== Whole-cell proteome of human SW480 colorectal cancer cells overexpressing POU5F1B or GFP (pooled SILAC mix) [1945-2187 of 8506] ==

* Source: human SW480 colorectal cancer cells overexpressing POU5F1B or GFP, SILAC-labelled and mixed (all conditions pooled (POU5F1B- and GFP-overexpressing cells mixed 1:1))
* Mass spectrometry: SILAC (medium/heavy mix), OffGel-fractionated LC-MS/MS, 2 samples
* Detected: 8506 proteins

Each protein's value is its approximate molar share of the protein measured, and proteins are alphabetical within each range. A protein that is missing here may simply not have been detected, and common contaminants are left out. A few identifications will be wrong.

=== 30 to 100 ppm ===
* AAR2, Protein AAR2 homolog
* AASDHPPT, L-aminoadipate-semialdehyde dehydrogenase-phosphopantetheinyl transferase
* ABHD6, Monoacylglycerol lipase ABHD6
* ABI1, Abl interactor 1
* ACADSB, Short/branched chain specific acyl-CoA dehydrogenase, mitochondrial
* ACSL1, Long-chain-fatty-acid--CoA ligase 1
* ACSL3, Fatty acid CoA ligase Acsl3
* ADI1, Acireductone dioxygenase
* ADNP, Activity-dependent neuroprotector homeobox protein
* ADPGK, ADP-dependent glucokinase
* ADPRS, ADP-ribosylhydrolase ARH3
* AGTRAP, Type-1 angiotensin II receptor-associated protein
* ANP32E, Acidic leucine-rich nuclear phosphoprotein 32 family member E
* AP1G1, AP-1 complex subunit gamma-1
* AP2A2, AP-2 complex subunit alpha-2
* APOOL, MICOS complex subunit MIC27
* ARFGAP1, ADP-ribosylation factor GTPase-activating protein 1
* ARL1, ADP-ribosylation factor-like protein 1
* ARL2BP, ADP-ribosylation factor-like protein 2-binding protein
* ARL3, ADP-ribosylation factor-like protein 3
* ARMC1, Armadillo repeat-containing protein 1
* ATG101, Autophagy-related protein 101
* ATP6V1G1, V-type proton ATPase subunit G 1
* ATP6V1H, V-type proton ATPase subunit H
* AURKB, Aurora kinase B
* BAIAP2L1, BAR/IMD domain-containing adapter protein 2-like 1
* BCLAF1, Bcl-2-associated transcription factor 1
* BDH1, D-beta-hydroxybutyrate dehydrogenase, mitochondrial
* BIN1, Myc box-dependent-interacting protein 1
* BTG3, Protein BTG3
* C12orf57, Protein C10
* CBX1, Chromobox protein homolog 1
* CCAR1, Cell division cycle and apoptosis regulator protein 1
* CCDC137, Coiled-coil domain-containing protein 137
* CCDC50, Coiled-coil domain-containing protein 50
* CCDC59, Thyroid transcription factor 1-associated protein 26
* CD99, CD99 antigen
* CDC16, Cell division cycle protein 16 homolog
* CDK6, Cyclin-dependent kinase 6
* CHID1, Chitinase domain-containing protein 1
* CLPX, ATP-dependent clpX-like chaperone, mitochondrial
* CMSS1, Protein CMSS1
* COLGALT1, Procollagen galactosyltransferase 1
* COMMD4, COMM domain-containing protein 4
* COPG2, Coatomer subunit gamma-2
* COPS7A, COP9 signalosome complex subunit 7a
* CPOX, Oxygen-dependent coproporphyrinogen-III oxidase, mitochondrial
* CST3, Cystatin-C
* CSTF3, Cleavage stimulation factor subunit 3
* CTPS2, CTP synthase 2
* CYSTM1, Cysteine-rich and transmembrane domain-containing protein 1
* DCPS, m7GpppX diphosphatase
* DCTD, Deoxycytidylate deaminase
* DCTN4, Dynactin subunit 4
* DCUN1D5, DCN1-like protein 5
* DHRS4/DHRS4L2, Dehydrogenase/reductase SDR family member 4
* DHRS7B, Dehydrogenase/reductase SDR family member 7B
* DIMT1, Dimethyladenosine transferase
* DNAJC3, DnaJ homolog subfamily C member 3
* DNMT1, DNA (cytosine-5)-methyltransferase 1
* DNPH1, 5-hydroxymethyl-dUMP N-hydrolase
* ECPAS, Proteasome adapter and scaffold protein ECM29
* EEA1, Early endosome antigen 1
* EIF4EBP2, Eukaryotic translation initiation factor 4E-binding protein 2
* EIPR1, EARP and GARP complex-interacting protein 1
* EPN1, Epsin-1
* ERVK3-1, Endogenous retrovirus group K3 member 1
* FAM162A, Protein FAM162A
* FDXR, NADPH:adrenodoxin oxidoreductase, mitochondrial
* FN3KRP, Ketosamine-3-kinase
* FXR2, RNA-binding protein FXR2
* GABARAPL1, Gamma-aminobutyric acid receptor-associated protein-like 1
* GABARAPL2, Gamma-aminobutyric acid receptor-associated protein-like 2
* GATD1, Glutamine amidotransferase-like class 1 domain-containing protein 1
* GET4, Golgi to ER traffic protein 4 homolog
* GGA1, ADP-ribosylation factor-binding protein GGA1
* GID8, Glucose-induced degradation protein 8 homolog
* GNL1, Guanine nucleotide-binding protein-like 1
* GNL3L, Guanine nucleotide-binding protein-like 3-like protein
* GNS, N-acetylglucosamine-6-sulfatase
* GPALPP1, GPALPP motifs-containing protein 1
* GPD1L, Glycerol-3-phosphate dehydrogenase 1-like protein
* GPHN, Gephyrin
* GPN1, GPN-loop GTPase 1
* GPRC5A, Retinoic acid-induced protein 3
* GTPBP4, GTP-binding protein 4
* GYS1, Glycogen [starch] synthase, muscle
* H1-2/H1-3, Histone H1.2
* HCFC1, Host cell factor 1
* HDHD5, Haloacid dehalogenase-like hydrolase domain-containing 5
* HEMK2, Methyltransferase HEMK2
* HK2, Hexokinase-2
* HNRNPLL, Heterogeneous nuclear ribonucleoprotein L-like
* HPGD, 15-hydroxyprostaglandin dehydrogenase [NAD(+)]
* HSPA12A, Heat shock 70 kDa protein 12A
* IMPA1, Inositol monophosphatase 1
* INF2, Inverted formin-2
* IPO4, Importin-4
* IRGQ, Immunity-related GTPase family Q protein
* ISYNA1, Inositol-3-phosphate synthase 1
* KDELR1, ER lumen protein-retaining receptor 1
* KGD4, Alpha-ketoglutarate dehydrogenase component 4
* KIF11, Kinesin-like protein KIF11
* KIF2A, Kinesin-like protein KIF2A
* LANCL2, LanC-like protein 2
* LPP, Lipoma-preferred partner
* LRPAP1, Alpha-2-macroglobulin receptor-associated protein
* LSG1, Large subunit GTPase 1 homolog
* MAOB, Amine oxidase [flavin-containing] B
* MAP1B, Microtubule-associated protein 1B
* MAP2K3, Dual specificity mitogen-activated protein kinase kinase 3
* MAP4, Microtubule-associated protein 4
* MECP2, Methyl-CpG-binding protein 2
* METAP2, Methionine aminopeptidase 2
* MPST, 3-mercaptopyruvate sulfurtransferase
* MRM3, rRNA methyltransferase 3, mitochondrial
* MRPL13, Large ribosomal subunit protein uL13m
* MRPL18, Large ribosomal subunit protein uL18m
* MRPL19, Large ribosomal subunit protein bL19m
* MRPL2, Large ribosomal subunit protein uL2m
* MRPL33, Large ribosomal subunit protein bL33m
* MRPL9, Large ribosomal subunit protein bL9m
* MRPS10, Small ribosomal subunit protein uS10m
* MRPS21, Small ribosomal subunit protein bS21m
* MRPS24, Small ribosomal subunit protein uS3m
* MTHFD1L, Monofunctional C1-tetrahydrofolate synthase, mitochondrial
* MYOF, Myoferlin
* NCBP3, Nuclear cap-binding protein subunit 3
* NCEH1, Neutral cholesterol ester hydrolase 1
* NDUFAF4, NADH dehydrogenase [ubiquinone] 1 alpha subcomplex assembly factor 4
* NDUFB1, NADH dehydrogenase [ubiquinone] 1 beta subcomplex subunit 1
* NDUFB4, NADH dehydrogenase [ubiquinone] 1 beta subcomplex subunit 4
* NDUFB6, NADH dehydrogenase [ubiquinone] 1 beta subcomplex subunit 6
* NDUFS2, NADH dehydrogenase [ubiquinone] iron-sulfur protein 2, mitochondrial
* NDUFV2, NADH dehydrogenase [ubiquinone] flavoprotein 2, mitochondrial
* NEK9, Serine/threonine-protein kinase Nek9
* NFYC, Nuclear transcription factor Y subunit gamma
* NIT2, Omega-amidase NIT2
* NOB1, RNA-binding protein NOB1
* NOL11, Nucleolar protein 11
* NSUN5, 28S rRNA (cytosine-C(5))-methyltransferase
* NT5DC1, 5'-nucleotidase domain-containing protein 1
* NUBP1, Cytosolic Fe-S cluster assembly factor NUBP1
* NUCB1, Nucleobindin-1
* NUDCD3, NudC domain-containing protein 3
* NUMB, Protein numb homolog
* NUP107, Nuclear pore complex protein Nup107
* NUP205, Nuclear pore complex protein Nup205
* NUP35, Nucleoporin NUP35
* NUP85, Nuclear pore complex protein Nup85
* NUP98, Nuclear pore complex protein Nup98-Nup96
* OGFOD1, Prolyl 3-hydroxylase OGFOD1
* ORMDL3, ORM1-like protein 3
* OTUD6B, Deubiquitinase OTUD6B
* OXA1L, Mitochondrial inner membrane protein OXA1L
* P4HA2, Prolyl 4-hydroxylase subunit alpha-2
* PDCD11, Protein RRP5 homolog
* PDS5A, Sister chromatid cohesion protein PDS5 homolog A
* PGP, Glycerol-3-phosphate phosphatase
* PIGS, GPI-anchor transamidase component PIGS
* PIP4K2C, Phosphatidylinositol 5-phosphate 4-kinase type-2 gamma
* PLAA, Phospholipase A-2-activating protein
* PLRG1, Pleiotropic regulator 1
* PM20D2, Xaa-Arg dipeptidase
* POLR1E, DNA-directed RNA polymerase I subunit RPA49
* PPCS, Phosphopantothenate--cysteine ligase
* PPIF, Peptidyl-prolyl cis-trans isomerase F, mitochondrial
* PPP1R8, Nuclear inhibitor of protein phosphatase 1
* PPP2R5E, Serine/threonine-protein phosphatase 2A 56 kDa regulatory subunit epsilon isoform
* PPP6C, Serine/threonine-protein phosphatase 6 catalytic subunit
* PRKAA1, 5'-AMP-activated protein kinase catalytic subunit alpha-1
* PRKCI, Protein kinase C iota type
* PRMT5, Protein arginine N-methyltransferase 5
* PSMB8, Proteasome subunit beta type-8
* PTCD1, Pentatricopeptide repeat-containing protein 1, mitochondrial
* PTCD3, Small ribosomal subunit protein mS39
* PTPA, Serine/threonine-protein phosphatase 2A activator
* PURA, Transcriptional activator protein Pur-alpha
* PUS1, Pseudouridylate synthase 1 homolog
* PYM1, Partner of Y14 and mago
* RALB, Ras-related protein Ral-B
* RCN2, Reticulocalbin-2
* RPIA, Ribose-5-phosphate isomerase
* RPP30, Ribonuclease P protein subunit p30
* RPS19BP1, Active regulator of SIRT1
* RRAS2, Ras-related protein R-Ras2
* SACM1L, Phosphatidylinositol-3-phosphatase SAC1
* SARS2, Serine--tRNA ligase, mitochondrial
* SCAMP2, Secretory carrier-associated membrane protein 2
* SCYL1, N-terminal kinase-like protein
* SDF2L1, Stromal cell-derived factor 2-like protein 1
* SEC23A, Protein transport protein Sec23A
* SEC63, Translocation protein SEC63 homolog
* SELENOT, Thioredoxin reductase-like selenoprotein T
* SEPTIN8, Septin-8
* SERPINB9, Serpin B9
* SF3B4, Splicing factor 3B subunit 4
* SH2D4A, SH2 domain-containing protein 4A
* SLBP, Histone RNA hairpin-binding protein
* SLC25A12, Electrogenic aspartate/glutamate antiporter SLC25A12, mitochondrial
* SMARCA5, SWI/SNF-related matrix-associated actin-dependent regulator of chromatin subfamily A member 5
* SMN1, Survival motor neuron protein
* SNAP23, Synaptosomal-associated protein 23
* SNX6, Sorting nexin-6
* SON, Protein SON
* SRP54, Signal recognition particle subunit SRP54
* SRRM1, Serine/arginine repetitive matrix protein 1
* STRN, Striatin
* STRN4, Striatin-4
* SWAP70, Switch-associated protein 70
* TAF15, TATA-binding protein-associated factor 2N
* TATDN1, Deoxyribonuclease TATDN1
* TFCP2, Alpha-globin transcription factor CP2
* THOC1, THO complex subunit 1
* THOP1, Thimet oligopeptidase
* TMED4, Transmembrane emp24 domain-containing protein 4
* TMED5, Transmembrane emp24 domain-containing protein 5
* TMEM165, Putative divalent cation/proton antiporter TMEM165
* TMEM33, Transmembrane protein 33
* TMX2, Thioredoxin-related transmembrane protein 2
* TOLLIP, Toll-interacting protein
* TOM1L1, TOM1-like protein 1
* TOR1AIP1, Torsin-1A-interacting protein 1
* TOR1AIP2, Torsin-1A-interacting protein 2
* TP53I3, Quinone oxidoreductase PIG3
* TPD52L1, Tumor protein D53
* TPP1, Tripeptidyl-peptidase 1
* TPX2, Targeting protein for Xklp2
* TRIP10, Cdc42-interacting protein 4
* TUBB3, Tubulin beta-3 chain
* TXN2, Thioredoxin, mitochondrial
* UBAP2, Ubiquitin-associated protein 2
* UBE2G2, Ubiquitin-conjugating enzyme E2 G2
* UBXN4, UBX domain-containing protein 4
* UFL1, E3 UFM1-protein ligase 1
* UQCRB, Cytochrome b-c1 complex subunit 7
* VPS16, Vacuolar protein sorting-associated protein 16 homolog
* VPS45, Vacuolar protein sorting-associated protein 45
* WASHC3, WASH complex subunit 3
* XPNPEP1, Xaa-Pro aminopeptidase 1
* YTHDF3, YTH domain-containing family protein 3
* YY1, Transcriptional repressor protein YY1
* ZC3HAV1L, Zinc finger CCCH-type antiviral protein 1-like